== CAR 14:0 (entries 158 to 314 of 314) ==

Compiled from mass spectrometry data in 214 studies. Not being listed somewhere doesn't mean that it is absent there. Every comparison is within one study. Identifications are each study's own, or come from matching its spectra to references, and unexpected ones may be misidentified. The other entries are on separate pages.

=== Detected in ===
soft tissue sarcoma (Mus musculus); 1 study
blood plasma (Mus musculus with Plasmodium chabaudi); 1 study
red blood cells (Mus musculus); 1 study
duodenum (Mus musculus); 1 study
skeletal muscle (tibialis anterior) (Mus musculus); 1 study
skeletal muscle (upper arm) (Mus musculus); 1 study
cecum (Mus musculus with Escherichia coli); 1 study
cecum (Mus musculus); 1 study
retina (Mus musculus); 1 study
intestinal epithelial cells (Mus musculus); 1 study
Fh1fl/fl cells (Mus musculus); 1 study
Fh1-/- cells (Mus musculus); 1 study
kidney epithelial cells (Mus musculus); 1 study
lung airways (Mus musculus); 1 study
blood CD8+ T cells (Mus musculus); 1 study
spleen and lymph node CD8+ T cells (Mus musculus); 1 study
cecal contents (Mus musculus with Eggerthella lenta); 1 study
large intestine contents (Mus musculus); 1 study
large intestine contents (Mus musculus with Eggerthella lenta); 1 study
small intestine contents (Mus musculus with Eggerthella lenta); 1 study
peripheral blood mononuclear cells (Mus musculus); 1 study
spleen macrophages (Mus musculus); 1 study
liver macrophages (Mus musculus); 1 study
cultured kidney cells (Mus musculus); 1 study
lung (Mus musculus with Mycobacterium tuberculosis); 1 study
adipose tissue (Mus musculus); 1 study
colon mucosa (Mus musculus); 1 study
CAR-T cells (Mus musculus); 1 study
CD8 CAR-T cells (Mus musculus); 1 study
inguinal adipose tissue (Mus musculus); 1 study
perigonadal adipose tissue (Mus musculus); 1 study
stomach contents (Mus musculus); 1 study
proximal small intestine contents (Mus musculus); 1 study
mid small intestine contents (Mus musculus); 1 study
distal small intestine contents (Mus musculus); 1 study
feces (Mus musculus with Limosilactobacillus reuteri); 1 study
spleen (Mus musculus); 1 study
liver tumor (Mus musculus); 1 study
mPDAC1 cells (Mus musculus); 1 study
pancreatic cancer cells (Mus musculus); 1 study
extensor digitorum longus muscle (Mus musculus); 1 study
MPNST cell lines (Mus musculus); 1 study
gastrocnemius muscle (Mus musculus); 1 study
CD4+ T cells (Mus musculus); 1 study
portal vein plasma (Mus musculus); 1 study
small cell lung cancer cells (Mus musculus); 1 study
cerebrum (Mus musculus); 1 study
blood serum (Oncorhynchus mykiss); 1 study
intestine (Rattus norvegicus); 1 study
cortex (Rattus norvegicus); 1 study
hypothalamus (Rattus norvegicus); 1 study
gastrocnemius muscle (Rattus norvegicus); 1 study
skeletal muscle (vastus lateralis) (Rattus norvegicus); 1 study
heart (Rattus norvegicus); 1 study
kidney (Rattus norvegicus); 1 study
adrenal gland (Rattus norvegicus); 1 study
colon (Rattus norvegicus); 1 study
spleen (Rattus norvegicus); 1 study
ovary (Rattus norvegicus); 1 study
lung (Rattus norvegicus); 1 study
small intestine (Rattus norvegicus); 1 study
brown adipose tissue (Rattus norvegicus); 1 study
white adipose tissue (Rattus norvegicus); 1 study
vena cava (Rattus norvegicus); 1 study
small intestine lumen (microbial community with Homo sapiens); 1 study

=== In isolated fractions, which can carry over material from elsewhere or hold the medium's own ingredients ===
endometrial mesenchymal stem cells, culture medium (Homo sapiens); 1 study
skeletal muscle, mitochondria (Homo sapiens); 1 study
BT-474 cells, culture medium (Homo sapiens); 1 study
heart interstitial fluid, interstitial fluid (Mus musculus); 1 study
kidney interstitial fluid, interstitial fluid (Mus musculus); 1 study
lung interstitial fluid, interstitial fluid (Mus musculus); 1 study
heart, mitochondria (Mus musculus); 1 study
kidney cortex, mitochondria (Rattus norvegicus); 1 study

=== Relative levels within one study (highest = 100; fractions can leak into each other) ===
Mus musculus: basal ganglia 100, thalamus 68, cerebral cortex 64, hippocampus 60, down to olfactory bulb 41
Mus musculus: heart 100, lung 18, kidney 16, liver 7
Mus musculus: heart interstitial fluid interstitial fluid 100, kidney interstitial fluid interstitial fluid 34, lung interstitial fluid interstitial fluid 16, liver interstitial fluid interstitial fluid 4
Homo sapiens: HK-2 cells 100, 786-O cells 46, 786-M1A cells 17, 786-M2A cells 15

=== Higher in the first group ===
recurrent angina vs angina-free at 9 months after PCI [blood plasma of patients with stable angina after percutaneous coronary intervention]: 1.6-fold (n=210)
immediately after 90-minute run vs before run [plasma of young adult volunteers]: 2.9-fold (n=19)
60 min after 90-minute run vs before run [plasma of young adult volunteers]: 2.3-fold (n=19)
lauric acid-rich diet vs normal chow, both with vehicle [plasma of female mice with experimental autoimmune encephalomyelitis]: 2.3-fold (n=9)
ketogenic diet vs standard diet [blood plasma of AOM/DSS colorectal cancer model mice with a humanized gut microbiome]: 2.7-fold (n=7)
diet-induced obesity vs lean [blood serum of male Wistar rats]: 1.5-fold (n=5)
whole-body Gclc knockout vs wild type, both tamoxifen-treated [serum of adult mice]: 2.4-fold (n=4)
immediately after race walking vs before exercise [serum of male student race walkers]: 2.2-fold (n=19)
immediately after race walk vs before race walk [serum of male student race-walking athletes]: 2-fold (n=19)
low-fiber purified diet vs chow, both with anti-PD-1 [serum of female C57BL/6J mice bearing subcutaneous tumors]: 1.5-fold (n=8)
STZ plus high-fat diet (STAM) vs control at 7 weeks of age [serum of male C57BL/6 STAM-model mice at 7 weeks of age]: 2.1-fold (n=5)
STZ plus high-fat diet (STAM) vs control at 10 weeks of age [serum of male C57BL/6 STAM-model mice at 10 weeks of age]: 2.3-fold (n=5)
JX06 vs no JX06, both LPS-primed and ATP-stimulated [bone marrow-derived macrophages from mice, cultured with L929-conditioned medium]: 1.9-fold (n=4)
high-fat diet (placebo water) vs chow diet [cecal contents of C57BL/6J mice]: 3.5-fold (n=3)
metronidazole vs placebo, both on high-fat diet [cecal contents of 129S1/SvImJ mice]: 4.8-fold (n=4)
vancomycin vs placebo, both on high-fat diet [cecal contents of 129S1/SvImJ mice]: 8-fold (n=4)
metronidazole vs placebo, both on high-fat diet [cecal contents of C57BL/6J mice]: 7.9-fold (n=4)
vancomycin vs placebo, both on high-fat diet [cecal contents of C57BL/6J mice]: 6.5-fold (n=4)
amoxicillin vs vehicle [luminal contents of the cecum of C57BL/6 mice]: 5.6-fold (n=6)
amoxicillin vs vehicle [luminal contents of the colon of C57BL/6 mice]: 4.2-fold (n=5)
exclusive enteral nutrition diet vs omnivore diet [stool of healthy adult volunteers]: 3-fold (n=10)
age 2 months vs birth [feces of infants and young children]: 3.7-fold (n=40)
age 6 months vs birth [feces of infants and young children]: 2.6-fold (n=40)
grain-based chow vs low-fiber purified diet, both with anti-PD-1 [feces of female C57BL/6J mice bearing subcutaneous tumors]: 21-fold (n=6)
BAY 2402234 vs DMSO, in empty-vector cells [human HOG oligodendroglioma cells expressing empty vector]: 2.4-fold (n=8)
BAY 2402234 vs DMSO, in IDH1 R132H cells [human HOG oligodendroglioma cells expressing IDH1 R132H]: 1.7-fold (n=8)
warm ischaemia (10-60 min) after resection vs intraoperative in vivo sampling [human adjacent normal kidney tissue from patients with clear cell renal cell carcinoma]: 2.7-fold (n=5)
Hira guide RNA sg1Hira vs Cas9 only, in Fh1 knockout cells [Fh1 floxed mouse kidney epithelial cells expressing Cas9]: 4.4-fold (n=3)
ndufs2-/- vs wild type [whole 7-day-old zebrafish larvae]: 1.9-fold (n=3)
Cox10 knockout vs Cox10 floxed control [liver of adult mice with AAV-mediated hepatocyte Cox10 deletion or floxed controls]: 32-fold (n=5)
Fasnall (1 h) vs control [liver of adult female NSG mice]: 2-fold (n=3)
Fasnall (6 h) vs control [liver of adult female NSG mice]: 1.9-fold (n=3)
beta-thalassemia model vs wild type [liver of aged mice vs liver of aged C57BL/6 mice]: 3.5-fold (n=9)
GalNAc-siChREBP vs GalNAc-siCtrl [liver of male obese-prone CD Sprague Dawley rats fed a high-fat/high-sucrose diet]: 3.7-fold (n=4)
ozone vs air, both on control water [lung tissue of adult male C57BL/6J mice]: 1.8-fold (n=8)
4 weeks after Mycobacterium tuberculosis infection vs uninfected [lung of adult female BALB/c mice]: 1.6-fold (n=6)
12 weeks after Mycobacterium tuberculosis infection vs uninfected [lung of adult female BALB/c mice]: 2-fold (n=5)
alpha-eleostearic acid (50 uM, 24 h) vs vehicle, in RPMI [mouse pancreatic ductal adenocarcinoma mPDAC1 cells cultured in RPMI]: 3.4-fold (n=3)
alpha-eleostearic acid (50 uM, 24 h) vs vehicle, in TIFM plus arginine [mouse pancreatic ductal adenocarcinoma mPDAC1 cells cultured in TIFM supplemented with arginine (1.149 mM)]: 2-fold (n=3)
arginine supplementation (1.149 mM) vs none, in TIFM with lipid-replete serum [KrasG12D; Trp53-null mouse pancreatic ductal adenocarcinoma cells (mPDAC1) cultured in TIFM supplemented with 1.149 mM arginine vs KrasG12D; Trp53-null mouse pancreatic ductal adenocarcinoma cells (mPDAC1) cultured in TIFM]: 2.9-fold (n=3)
42 days of cold storage vs 1 day [leukodepleted packed red blood cells from healthy adult donors in ACD-A/AS-3 additive solution, cold-stored]: 2.1-fold (n=6)
Berkeley sickle cell disease vs wild type [CD11b-positive macrophages isolated from spleen of female mice]: 2.2-fold (n=10)
dnPI3K transgene (homozygous) vs non-transgenic, females [ventricles of approximately 20-week-old female FVB/N mice]: 1.7-fold (n=11)

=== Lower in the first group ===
786-M1A ccRCC cells vs HK2 renal epithelial cells [human 786-M1A clear cell renal carcinoma metastatic cells cultured in Plasmax with 2.5% FBS vs human HK2 renal proximal tubule epithelial cells cultured in Plasmax with 2.5% FBS]: 4.6-fold (n=12)
786-M2A ccRCC cells vs HK2 renal epithelial cells [human 786-M2A clear cell renal carcinoma metastatic cells cultured in Plasmax with 2.5% FBS vs human HK2 renal proximal tubule epithelial cells cultured in Plasmax with 2.5% FBS]: 5.4-fold (n=12)
786-O ccRCC cells vs HK2 renal epithelial cells [human 786-O clear cell renal carcinoma cells cultured in Plasmax with 2.5% FBS vs human HK2 renal proximal tubule epithelial cells cultured in Plasmax with 2.5% FBS]: 1.7-fold (n=12)
caloric restriction vs no restriction [blood plasma of LDLR-/- mice fed a high-fat high-sucrose diet]: 1.7-fold (n=5)
male vs female, sedentary controls [blood plasma of adult male F344 rats vs blood plasma of adult female F344 rats]: 1.9-fold (n=5)
Crohn disease vs non-IBD controls [serum of adult people]: 1.7-fold (n=20)
Plasmodium falciparum malaria vs before infection [serum of children]: 2.2-fold (n=99)
whole-body Slc25a45 knockout vs control, both after 72 h at 6 C [blood serum of mice]: 2-fold (n=7)
high-fat diet vs normal diet [serum of 6-week-old female CB-17 SCID mice]: 1.6-fold (n=5)
LPS priming and ATP stimulation vs untreated [bone marrow-derived macrophages from mice, cultured with L929-conditioned medium]: 2.7-fold (n=4)
killed Citrobacter rodentium (4 h) vs untreated [bone marrow-derived macrophages from mice]: 2.2-fold (n=4)
killed Pseudomonas aeruginosa (4 h) vs untreated [bone marrow-derived macrophages from mice]: 1.7-fold (n=4)
5 uM TVB-2640 (24 h) vs DMSO control [human BT-474 breast cancer cells]: 25-fold (n=3)
5 uM TVB-3166 (24 h) vs DMSO control [human BT-474 breast cancer cells]: 20-fold (n=3)
Ift88 knockout vs Ift88 rescue [mouse Ift88-null kidney cells]: 2.6-fold (n=6)
parental P. vranovensis exposure vs parental E. coli HB101 [embryos of Caenorhabditis elegans]: 1.7-fold (n=2)
age 24 months vs birth [feces of infants and young children]: 7.9-fold (n=40)
VLCAD knockout vs wild type, both on chow diet and fed [hearts of seven-month-old male mice on a chow diet, fed]: 3-fold (n=9)
VLCAD knockout vs wild type, both on high-fat diet and fasted [hearts of seven-month-old male mice on a high-fat diet, fasted 24 h]: 2-fold (n=10)
glycerol trioleate gavage vs water gavage, both after sham surgery [intestine of rats after sham surgery]: 1.6-fold (n=8)
Fh1 knockout vs Fh1 floxed, both with Cas9 only [Fh1 floxed mouse kidney epithelial cells expressing Cas9]: 2.4-fold (n=3)
iron dextran infusion vs saline infusion, without irradiation [liver of adult mice]: 1.7-fold (n=4)
lipid-depleted vs lipid-replete serum, in TIFM + arginine [KrasG12D; Trp53-null mouse pancreatic ductal adenocarcinoma cells (mPDAC1) cultured in TIFM supplemented with 1.149 mM arginine]: 1.7-fold (n=3)
8 Gy irradiation vs not irradiated, after saline infusion [red blood cells of mice]: 1.8-fold (n=4)
9 Gy irradiation vs not irradiated, after saline infusion [red blood cells of mice]: 1.7-fold (n=4)
10 Gy irradiation vs not irradiated, after saline infusion [red blood cells of mice]: 2.2-fold (n=4)
high vs low adipose fatty acid release rate [skeletal muscle biopsies from obese adults]: 2.5-fold (n=8)
Ndufs4 knockout vs wild type [soleus muscle of male mice aged 45-50 days after overnight fasting]: 1.9-fold (n=18)

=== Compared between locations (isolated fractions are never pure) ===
cerebellum vs cerebral cortex [brain regions of 92-week-old wild-type C57BL/6N mice]: 1.8-fold lower (n=16)
ccRCC tumour vs adjacent normal kidney, both sampled intraoperatively in vivo [Homo sapiens]: 2.7-fold lower (n=5)
kidney vs heart [Mus musculus]: 8.6-fold lower (n=8)
kidney vs heart interstitial fluid [Mus musculus interstitial fluid]: 3.8-fold lower (n=8)
liver vs heart [Mus musculus]: 18-fold lower (n=8)
liver vs pancreas cancer cell lines [Homo sapiens]: 1.9-fold higher (n=25)
liver vs heart interstitial fluid [Mus musculus interstitial fluid]: 33-fold lower (n=8)
lung vs heart [Mus musculus]: 5.8-fold lower (n=7)
lung vs heart interstitial fluid [Mus musculus interstitial fluid]: 4.7-fold lower (n=8)